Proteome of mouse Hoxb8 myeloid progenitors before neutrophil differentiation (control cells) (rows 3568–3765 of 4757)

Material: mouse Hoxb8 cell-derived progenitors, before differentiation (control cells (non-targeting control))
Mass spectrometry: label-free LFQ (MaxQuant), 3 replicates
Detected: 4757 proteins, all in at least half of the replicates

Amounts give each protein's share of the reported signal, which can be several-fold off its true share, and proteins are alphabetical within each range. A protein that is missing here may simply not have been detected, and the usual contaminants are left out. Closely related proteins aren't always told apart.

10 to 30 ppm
Aar2
Abcc1
Abcf3
Ablim1
Acap2
Acp2
Actr10
Akap13
Aldh3a2
Amfr
Antkmt
Arid1b
Asb6
Ascc2
Atxn2
Bnip3l
Brd8
Bst2
Bub1b
Casp2
Ccdc93
Ccm2
Ccs
Cd14
Cdca7l
Cgas
Chd8
Chek2
Chid1
Chmp2b
Chmp3
Clec12a
Cntrl
Coprs
Coq8b
Cox20
Cpox
Cpsf7
Crtap
Cyb5r4
Dctn4
Dhps
Dhx29
Diablo
Dicer1
Dis3l2
Dnaaf5
Dnajb12
Dync1li2
Elp6
Endog
Epb41l2
Ergic3
Eri1
Fam114a2
Fbxo3
Fgfr1op2
Fhip2a
Gdi1
Ghitm
Gins1
Gpaa1
Gpr107
Gpsm1
H6pd
Hdac3
Heatr5b
Hgf
Hira
Hmg20a
Hmgxb4
Ikbkb
Ints14
Ints9
Irak4
Jak1
Keap1
Kif20a
Kif20b
Kin
Lars2
Lemd2
Letmd1
Maea
Mbd2
Mboat7
Mcee
Mcl1
Mcrip2
Med15
Med17
Med8
Mgat1
Mis12
Mrpl18
Mrpl30
Mrps11
Mtor
Myb
Naa35
Naga
Ncbp3
Nck1
Ndufaf5
Nin
Nit1
Nom1
Nsmce1
Nsmce2
Nsun5
Odf2
Pacc1
Pak1ip1
Parg
Pask
Pbx2
Pcbd2
Pcif1
Pdlim2
Pdpk1
Pdxp
Pex16
Pigk
Pign
Pik3cg
Plcg1
Plch1
Plscr1
Polrmt
Pom121
Ppp4r1
Prcc
Prrc2a
Q3U6N9 – UPF0488 protein C8orf33 homolog
Q6PIU9 – Uncharacterized protein FLJ45252 homolog
Qtrt2
Rab11fip1
Rab5b
Raf1
Ramp1
Ranbp10
Rangrf
Rap2c
Rasa3
Rb1
Rbm34
Rexo4
Rgs18
Rpf1
Rps19bp1
Rrp8
Sco1
Scyl1
Sephs2
Sh2b1
Sik3
Skic2
Slc25a10
Slc4a7
Slfn9
Slx9
Smarcd1
Snapin
Snx4
Spag9
Supv3l1
Surf2
Szrd1
Tab1
Tbcel
Tcf3
Tfb1m
Tmppe
Tnpo2
Toe1
Tor1a
Trmt10c
Ube2z
Ubr1
Upf3b
Urb1
Utp23
Vamp4
Vipas39
Vps25
Vps53
Wdr33
Wdr70
Wdr89
Wrnip1
Yju2
Zbtb7a
Zc3h4
Zeb2
Zmym3
Znf22
Znf800
Zwilch